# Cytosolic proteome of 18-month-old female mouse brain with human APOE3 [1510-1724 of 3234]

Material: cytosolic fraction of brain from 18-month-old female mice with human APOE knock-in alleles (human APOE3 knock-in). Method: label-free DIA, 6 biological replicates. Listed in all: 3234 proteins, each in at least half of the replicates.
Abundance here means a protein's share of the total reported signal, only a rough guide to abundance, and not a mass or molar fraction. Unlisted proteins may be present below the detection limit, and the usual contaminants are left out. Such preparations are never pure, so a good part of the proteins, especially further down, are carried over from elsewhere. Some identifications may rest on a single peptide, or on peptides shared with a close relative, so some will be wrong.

| gene | accession | name | amount (ppm) | seen in |
| --- | --- | --- | --- | --- |
| Mtor | Q9JLN9 | Serine/threonine-protein kinase mTOR | 74 | 6/6 |
| Alg2 | Q9DBE8 | Alpha-1,3/1,6-mannosyltransferase ALG2 | 74 | 6/6 |
| Rpl8 | P62918 | Large ribosomal subunit protein uL2 | 74 | 6/6 |
| Lrp1 | Q91ZX7 | Prolow-density lipoprotein receptor-related protein 1 | 73 | 6/6 |
| Atp6v1g2 | Q9WTT4 | V-type proton ATPase subunit G 2 | 73 | 6/6 |
| Sdsl | Q8R238 | Serine dehydratase-like | 73 | 6/6 |
| Elavl4 | Q61701 | ELAV-like protein 4 | 73 | 6/6 |
| Isca2 | Q9DCB8 | Iron-sulfur cluster assembly 2 homolog, mitochondrial | 73 | 6/6 |
| Gaa | P70699 | Lysosomal alpha-glucosidase | 73 | 6/6 |
| Q8C3W1 | Q8C3W1 | Uncharacterized protein C1orf198 homolog | 73 | 6/6 |
| Cul4b | A2A432 | Cullin-4B | 73 | 6/6 |
| Tsg101 | Q61187 | Tumor susceptibility gene 101 protein | 73 | 6/6 |
| Gabarapl2 | P60521 | Gamma-aminobutyric acid receptor-associated protein-like 2 | 73 | 6/6 |
| Atp6v1g1 | Q9CR51 | V-type proton ATPase subunit G 1 | 73 | 6/6 |
| Prpf8 | Q99PV0 | Pre-mRNA-processing-splicing factor 8 | 73 | 3/6 |
| Nos1 | Q9Z0J4 | Nitric oxide synthase 1 | 73 | 6/6 |
| Mvk | Q9R008 | Mevalonate kinase | 72 | 6/6 |
| Tmed10 | Q9D1D4 | Transmembrane emp24 domain-containing protein 10 | 72 | 6/6 |
| Ubxn1 | Q922Y1 | UBX domain-containing protein 1 | 72 | 6/6 |
| Ggps1 | Q9WTN0 | Geranylgeranyl pyrophosphate synthase | 72 | 6/6 |
| Rab8a | P55258 | Ras-related protein Rab-8A | 72 | 6/6 |
| Elavl1 | P70372 | ELAV-like protein 1 | 72 | 6/6 |
| Kif3b | Q61771 | Kinesin-like protein KIF3B | 72 | 6/6 |
| Hook3 | Q8BUK6 | Protein Hook homolog 3 | 72 | 6/6 |
| Lrpap1 | P55302 | Alpha-2-macroglobulin receptor-associated protein | 72 | 6/6 |
| Slc24a2 | Q8BUN9 | Sodium/potassium/calcium exchanger 2 | 72 | 3/6 |
| Myh14 | Q6URW6 | Myosin-14 | 72 | 6/6 |
| Haghl | Q9DB32 | Hydroxyacylglutathione hydrolase-like protein | 71 | 6/6 |
| Plcl1 | Q3USB7 | Inactive phospholipase C-like protein 1 | 71 | 6/6 |
| Rwdd1 | Q9CQK7 | RWD domain-containing protein 1 | 71 | 6/6 |
| Pck2 | Q8BH04 | Phosphoenolpyruvate carboxykinase [GTP], mitochondrial | 71 | 6/6 |
| Pdia4 | P08003 | Protein disulfide-isomerase A4 | 71 | 6/6 |
| Mvd | Q99JF5 | Diphosphomevalonate decarboxylase | 71 | 6/6 |
| Nudt16 | Q6P3D0 | U8 snoRNA-decapping enzyme | 71 | 6/6 |
| Phkb | Q7TSH2 | Phosphorylase b kinase regulatory subunit beta | 71 | 6/6 |
| Amdhd2 | Q8JZV7 | N-acetylglucosamine-6-phosphate deacetylase | 71 | 6/6 |
| Nt5c3b | Q3UFY7 | 7-methylguanosine phosphate-specific 5'-nucleotidase | 71 | 6/6 |
| Ptbp2 | Q91Z31 | Polypyrimidine tract-binding protein 2 | 71 | 6/6 |
| Fn3k | Q9ER35 | Fructosamine-3-kinase | 71 | 6/6 |
| Yeats2 | Q3TUF7 | YEATS domain-containing protein 2 | 71 | 3/6 |
| Mtmr1 | Q9Z2C4 | Phosphatidylinositol-3-phosphate phosphatase MTMR1 | 71 | 6/6 |
| Homer1 | Q9Z2Y3 | Homer protein homolog 1 | 71 | 6/6 |
| Ttc1 | Q91Z38 | Tetratricopeptide repeat protein 1 | 71 | 6/6 |
| Cygb | Q9CX80 | Cytoglobin | 71 | 6/6 |
| Capza1 | P47753 | F-actin-capping protein subunit alpha-1 | 71 | 6/6 |
| Mapre1 | Q61166 | Microtubule-associated protein RP/EB family member 1 | 71 | 6/6 |
| Prkar1b | P12849 | cAMP-dependent protein kinase type I-beta regulatory subunit | 71 | 6/6 |
| Pdcd10 | Q8VE70 | Programmed cell death protein 10 | 70 | 6/6 |
| Fhl1 | P97447 | Four and a half LIM domains protein 1 | 70 | 6/6 |
| Slc4a1 | P04919 | Band 3 anion transport protein | 70 | 6/6 |
| Pmpca | Q9DC61 | Mitochondrial-processing peptidase subunit alpha | 70 | 6/6 |
| Ubr4 | A2AN08 | E3 ubiquitin-protein ligase UBR4 | 70 | 6/6 |
| Gmppb | Q8BTZ7 | Mannose-1-phosphate guanylyltransferase catalytic subunit beta | 70 | 6/6 |
| Srgap2 | Q91Z67 | SLIT-ROBO Rho GTPase-activating protein 2 | 70 | 6/6 |
| Comt | O88587 | Catechol O-methyltransferase | 70 | 6/6 |
| Phactr1 | Q2M3X8 | Phosphatase and actin regulator 1 | 70 | 6/6 |
| Hadhb | Q99JY0 | Trifunctional enzyme subunit beta, mitochondrial | 70 | 6/6 |
| Vamp1 | Q62442 | Vesicle-associated membrane protein 1 | 70 | 6/6 |
| Plk1 | Q07832 | Serine/threonine-protein kinase PLK1 | 70 | 3/6 |
| Fn3krp | Q8K274 | Ketosamine-3-kinase | 70 | 6/6 |
| Snrpd1 | P62315 | Small nuclear ribonucleoprotein Sm D1 | 69 | 6/6 |
| Shroom2 | A2ALU4 | Protein Shroom2 | 69 | 6/6 |
| Avl9 | Q80U56 | Late secretory pathway protein AVL9 homolog | 69 | 6/6 |
| Usp10 | P52479 | Ubiquitin carboxyl-terminal hydrolase 10 | 69 | 6/6 |
| Pak2 | Q8CIN4 | Serine/threonine-protein kinase PAK 2 | 69 | 6/6 |
| Tsr2 | Q8C8T8 | Pre-rRNA-processing protein TSR2 homolog | 69 | 6/6 |
| Osbpl6 | Q8BXR9 | Oxysterol-binding protein-related protein 6 | 69 | 6/6 |
| Vbp1 | P61759 | Prefoldin subunit 3 | 69 | 6/6 |
| Hexb | P20060 | Beta-hexosaminidase subunit beta | 69 | 6/6 |
| Eif2a | Q8BJW6 | Eukaryotic translation initiation factor 2A | 69 | 6/6 |
| Atp5po | Q9DB20 | ATP synthase peripheral stalk subunit OSCP, mitochondrial | 69 | 6/6 |
| Asl | Q91YI0 | Argininosuccinate lyase | 69 | 6/6 |
| Adam22 | Q9R1V6 | Disintegrin and metalloproteinase domain-containing protein 22 | 69 | 6/6 |
| Lgi1 | Q9JIA1 | Leucine-rich glioma-inactivated protein 1 | 69 | 6/6 |
| Macf1 | Q9QXZ0 | Microtubule-actin cross-linking factor 1, isoforms 1/2/3/4 | 69 | 6/6 |
| Cyb5a | P56395 | Cytochrome b5 | 69 | 6/6 |
| Sae1 | Q9R1T2 | SUMO-activating enzyme subunit 1 | 68 | 6/6 |
| Wdr26 | Q8C6G8 | WD repeat-containing protein 26 | 68 | 6/6 |
| Abhd6 | Q8R2Y0 | Monoacylglycerol lipase ABHD6 | 68 | 6/6 |
| Gyg1 | Q9R062 | Glycogenin-1 | 68 | 6/6 |
| Gmppa | Q922H4 | Mannose-1-phosphate guanylyltransferase regulatory subunit alpha | 68 | 6/6 |
| Arhgef7 | Q9ES28 | Rho guanine nucleotide exchange factor 7 | 68 | 6/6 |
| Mon2 | Q80TL7 | Protein MON2 homolog | 68 | 6/6 |
| Slc2a1 | P17809 | Solute carrier family 2, facilitated glucose transporter member 1 | 68 | 6/6 |
| Pcbd1 | P61458 | Pterin-4-alpha-carbinolamine dehydratase | 68 | 6/6 |
| Ripor1 | Q68FE6 | Rho family-interacting cell polarization regulator 1 | 68 | 6/6 |
| Akt1 | P31750 | RAC-alpha serine/threonine-protein kinase | 68 | 6/6 |
| Kcna2 | P63141 | Potassium voltage-gated channel subfamily A member 2 | 67 | 6/6 |
| Dnaja2 | Q9QYJ0 | DnaJ homolog subfamily A member 2 | 67 | 6/6 |
| Cfap36 | Q8C6E0 | Cilia- and flagella-associated protein 36 | 67 | 6/6 |
| Iars2 | Q8BIJ6 | Isoleucine--tRNA ligase, mitochondrial | 67 | 6/6 |
| Prkci | Q62074 | Protein kinase C iota type | 67 | 6/6 |
| Cdh13 | Q9WTR5 | Cadherin-13 | 67 | 6/6 |
| Ndufv2 | Q9D6J6 | NADH dehydrogenase [ubiquinone] flavoprotein 2, mitochondrial | 67 | 6/6 |
| Gdpgp1 | Q3TLS3 | GDP-D-glucose phosphorylase 1 | 67 | 6/6 |
| Grm2 | Q14BI2 | Metabotropic glutamate receptor 2 | 67 | 3/6 |
| Gtpbp1 | O08582 | GTP-binding protein 1 | 67 | 6/6 |
| Rptor | Q8K4Q0 | Regulatory-associated protein of mTOR | 67 | 6/6 |
| Gnb2 | P62880 | Guanine nucleotide-binding protein G(I)/G(S)/G(T) subunit beta-2 | 67 | 6/6 |
| Pdcd6 | P12815 | Programmed cell death protein 6 | 67 | 6/6 |
| Srsf2 | Q62093 | Serine/arginine-rich splicing factor 2 | 67 | 6/6 |
| Sf3b3 | Q921M3 | Splicing factor 3B subunit 3 | 67 | 6/6 |
| Rnf214 | Q8BFU3 | RING finger protein 214 | 66 | 6/6 |
| Ttr | P07309 | Transthyretin | 66 | 6/6 |
| Ppp2r5a | Q6PD03 | Serine/threonine-protein phosphatase 2A 56 kDa regulatory subunit alpha isoform | 66 | 6/6 |
| Kif3a | P28741 | Kinesin-like protein KIF3A | 66 | 6/6 |
| Add3 | Q9QYB5 | Gamma-adducin | 66 | 6/6 |
| Gria2 | P23819 | Glutamate receptor 2 | 66 | 6/6 |
| Pnpo | Q91XF0 | Pyridoxine-5'-phosphate oxidase | 66 | 6/6 |
| Smcr8 | Q3UMB5 | Guanine nucleotide exchange protein SMCR8 | 66 | 6/6 |
| Vps50 | Q8CI71 | Syndetin | 66 | 6/6 |
| Farp1 | F8VPU2 | FERM, ARHGEF and pleckstrin domain-containing protein 1 | 66 | 6/6 |
| Rabep1 | O35551 | Rab GTPase-binding effector protein 1 | 66 | 6/6 |
| Arsb | P50429 | Arylsulfatase B | 66 | 6/6 |
| Ppp6r2 | Q8R3Q2 | Serine/threonine-protein phosphatase 6 regulatory subunit 2 | 66 | 6/6 |
| Wipi2 | Q80W47 | WD repeat domain phosphoinositide-interacting protein 2 | 66 | 6/6 |
| Cds2 | Q99L43 | Phosphatidate cytidylyltransferase 2 | 66 | 6/6 |
| Lztfl1 | Q9JHQ5 | Leucine zipper transcription factor-like protein 1 | 66 | 6/6 |
| Epb41 | P48193 | Protein 4.1 | 65 | 6/6 |
| Vps13c | Q8BX70 | Intermembrane lipid transfer protein VPS13C | 65 | 6/6 |
| Uba6 | Q8C7R4 | Ubiquitin-like modifier-activating enzyme 6 | 65 | 6/6 |
| Sfpq | Q8VIJ6 | Splicing factor, proline- and glutamine-rich | 65 | 6/6 |
| Slc8a1 | P70414 | Sodium/calcium exchanger 1 | 65 | 6/6 |
| Tbcel | Q8C5W3 | Tubulin-specific chaperone cofactor E-like protein | 65 | 6/6 |
| Gja1 | P23242 | Gap junction alpha-1 protein | 65 | 6/6 |
| Ryr2 | E9Q401 | Ryanodine receptor 2 | 65 | 6/6 |
| Kcnab2 | P62482 | Voltage-gated potassium channel subunit beta-2 | 65 | 6/6 |
| Chmp4b | Q9D8B3 | Charged multivesicular body protein 4b | 65 | 6/6 |
| Serbp1 | Q9CY58 | SERPINE1 mRNA-binding protein 1 | 65 | 6/6 |
| Fis1 | Q9CQ92 | Mitochondrial fission 1 protein | 65 | 6/6 |
| Cmas | Q99KK2 | N-acylneuraminate cytidylyltransferase | 65 | 6/6 |
| Glrx5 | Q80Y14 | Glutaredoxin-related protein 5, mitochondrial | 65 | 6/6 |
| Tmx4 | Q8C0L0 | Thioredoxin-related transmembrane protein 4 | 65 | 6/6 |
| Slc30a3 | P97441 | Probable proton-coupled zinc antiporter SLC30A3 | 65 | 3/6 |
| Prrt2 | E9PUL5 | Proline-rich transmembrane protein 2 | 65 | 6/6 |
| Sirpa | P97797 | Tyrosine-protein phosphatase non-receptor type substrate 1 | 65 | 6/6 |
| Ppt1 | O88531 | Palmitoyl-protein thioesterase 1 | 65 | 6/6 |
| Ermn | Q5EBJ4 | Ermin | 65 | 6/6 |
| Rragc | Q99K70 | Ras-related GTP-binding protein C | 65 | 6/6 |
| Kpna1 | Q60960 | Importin subunit alpha-5 | 64 | 6/6 |
| Ggt7 | Q99JP7 | Glutathione hydrolase 7 | 64 | 6/6 |
| Ankfy1 | Q810B6 | Rabankyrin-5 | 64 | 6/6 |
| Tpm4 | Q6IRU2 | Tropomyosin alpha-4 chain | 64 | 6/6 |
| Gpt | Q8QZR5 | Alanine aminotransferase 1 | 64 | 6/6 |
| Map1s | Q8C052 | Microtubule-associated protein 1S | 64 | 6/6 |
| Srgap3 | Q812A2 | SLIT-ROBO Rho GTPase-activating protein 3 | 64 | 6/6 |
| Ruvbl2 | Q9WTM5 | RuvB-like 2 | 64 | 6/6 |
| Asap1 | Q9QWY8 | Arf-GAP with SH3 domain, ANK repeat and PH domain-containing protein 1 | 64 | 6/6 |
| Ppm1f | Q8CGA0 | Protein phosphatase 1F | 64 | 6/6 |
| Cdc42ep4 | Q9JM96 | Cdc42 effector protein 4 | 64 | 6/6 |
| Rangap1 | P46061 | Ran GTPase-activating protein 1 | 64 | 6/6 |
| Magi1 | Q6RHR9 | Membrane-associated guanylate kinase, WW and PDZ domain-containing protein 1 | 64 | 6/6 |
| Rrbp1 | Q99PL5 | Ribosome-binding protein 1 | 64 | 6/6 |
| Urod | P70697 | Uroporphyrinogen decarboxylase | 64 | 6/6 |
| Iqgap1 | Q9JKF1 | Ras GTPase-activating-like protein IQGAP1 | 63 | 6/6 |
| Calu | O35887 | Calumenin | 63 | 6/6 |
| Snx6 | Q6P8X1 | Sorting nexin-6 | 63 | 6/6 |
| Ubqln4 | Q99NB8 | Ubiquilin-4 | 63 | 6/6 |
| C2cd2l | Q80X80 | Phospholipid transfer protein C2CD2L | 63 | 6/6 |
| Lrrc40 | Q9CRC8 | Leucine-rich repeat-containing protein 40 | 63 | 6/6 |
| Ethe1 | Q9DCM0 | Persulfide dioxygenase ETHE1, mitochondrial | 63 | 6/6 |
| Rraga | Q80X95 | Ras-related GTP-binding protein A | 63 | 6/6 |
| Gmds | Q8K0C9 | GDP-mannose 4,6 dehydratase | 63 | 6/6 |
| Armc8 | Q9DBR3 | Armadillo repeat-containing protein 8 | 63 | 6/6 |
| Rab21 | P35282 | Ras-related protein Rab-21 | 62 | 6/6 |
| Acadvl | P50544 | Very long-chain specific acyl-CoA dehydrogenase, mitochondrial | 62 | 6/6 |
| Msra | Q9D6Y7 | Mitochondrial peptide methionine sulfoxide reductase | 62 | 6/6 |
| Dst | Q91ZU6 | Dystonin | 62 | 6/6 |
| Thumpd1 | Q99J36 | THUMP domain-containing protein 1 | 62 | 6/6 |
| Gga3 | Q8BMI3 | ADP-ribosylation factor-binding protein GGA3 | 62 | 6/6 |
| Rabgef1 | Q9JM13 | Rab5 GDP/GTP exchange factor | 62 | 6/6 |
| Eif4e | P63073 | Eukaryotic translation initiation factor 4E | 62 | 6/6 |
| Rhog | P84096 | Rho-related GTP-binding protein RhoG | 62 | 6/6 |
| Hnrnpl | Q8R081 | Heterogeneous nuclear ribonucleoprotein L | 62 | 6/6 |
| Nudt2 | P56380 | Bis(5'-nucleosyl)-tetraphosphatase [asymmetrical] | 62 | 6/6 |
| Zc2hc1a | Q8BJH1 | Zinc finger C2HC domain-containing protein 1A | 62 | 6/6 |
| Flna | Q8BTM8 | Filamin-A | 61 | 6/6 |
| Eif3k | Q9DBZ5 | Eukaryotic translation initiation factor 3 subunit K | 61 | 6/6 |
| Map6d1 | Q14BB9 | MAP6 domain-containing protein 1 | 61 | 6/6 |
| Fsd1 | Q7TPM6 | Fibronectin type III and SPRY domain-containing protein 1 | 61 | 6/6 |
| Acad9 | Q8JZN5 | Complex I assembly factor ACAD9, mitochondrial | 61 | 6/6 |
| Get4 | Q9D1H7 | Golgi to ER traffic protein 4 homolog | 61 | 6/6 |
| Hid1 | Q8R1F6 | Protein HID1 | 61 | 6/6 |
| Hsd17b8 | P50171 | (3R)-3-hydroxyacyl-CoA dehydrogenase | 61 | 6/6 |
| Hnrnpf | Q9Z2X1 | Heterogeneous nuclear ribonucleoprotein F | 61 | 6/6 |
| Pdxdc1 | Q99K01 | Pyridoxal-dependent decarboxylase domain-containing protein 1 | 61 | 6/6 |
| Eif4g3 | Q80XI3 | Eukaryotic translation initiation factor 4 gamma 3 | 61 | 6/6 |
| Mboat7 | Q8CHK3 | Membrane-bound acylglycerophosphatidylinositol O-acyltransferase MBOAT7 | 61 | 6/6 |
| Inf2 | Q0GNC1 | Inverted formin-2 | 61 | 6/6 |
| Ap1s1 | P61967 | AP-1 complex subunit sigma-1A | 61 | 6/6 |
| Uqcrc2 | Q9DB77 | Cytochrome b-c1 complex subunit 2, mitochondrial | 61 | 6/6 |
| Psmb8 | P28063 | Proteasome subunit beta type-8 | 61 | 6/6 |
| Cmpk2 | Q3U5Q7 | UMP-CMP kinase 2, mitochondrial | 61 | 6/6 |
| Skic2 | Q6NZR5 | Superkiller complex protein 2 | 61 | 6/6 |
| Camkk1 | Q8VBY2 | Calcium/calmodulin-dependent protein kinase kinase 1 | 61 | 6/6 |
| Txnrd2 | Q9JLT4 | Thioredoxin reductase 2, mitochondrial | 61 | 6/6 |
| Flot2 | Q60634 | Flotillin-2 | 60 | 6/6 |
| Pdk3 | Q922H2 | [Pyruvate dehydrogenase (acetyl-transferring)] kinase isozyme 3, mitochondrial | 60 | 6/6 |
| Nrbp1 | Q99J45 | Nuclear receptor-binding protein | 60 | 6/6 |
| Mark1 | Q8VHJ5 | Serine/threonine-protein kinase MARK1 | 60 | 6/6 |
| Them4 | Q3UUI3 | Acyl-coenzyme A thioesterase THEM4 | 60 | 6/6 |
| Golt1b | Q9CR60 | Vesicle transport protein GOT1B | 60 | 6/6 |
| Eif3i | Q9QZD9 | Eukaryotic translation initiation factor 3 subunit I | 60 | 6/6 |
| Scamp1 | Q8K021 | Secretory carrier-associated membrane protein 1 | 60 | 6/6 |
| Ppp6r3 | Q922D4 | Serine/threonine-protein phosphatase 6 regulatory subunit 3 | 60 | 6/6 |
| Tecpr1 | Q80VP0 | Tectonin beta-propeller repeat-containing protein 1 | 60 | 6/6 |
| Tpd52l1 | O54818 | Tumor protein D53 | 60 | 6/6 |
| Oga | Q9EQQ9 | Protein O-GlcNAcase | 60 | 6/6 |
| Rab3b | Q9CZT8 | Ras-related protein Rab-3B | 60 | 6/6 |
| Necab1 | Q8BG18 | N-terminal EF-hand calcium-binding protein 1 | 60 | 3/6 |
| Nme3 | Q9WV85 | Nucleoside diphosphate kinase 3 | 59 | 6/6 |
| Pitpnm2 | Q6ZPQ6 | Membrane-associated phosphatidylinositol transfer protein 2 | 59 | 6/6 |
| Csde1 | Q91W50 | Cold shock domain-containing protein E1 | 59 | 6/6 |
| Acads | Q07417 | Short-chain specific acyl-CoA dehydrogenase, mitochondrial | 59 | 6/6 |
| Ostf1 | Q62422 | Osteoclast-stimulating factor 1 | 59 | 6/6 |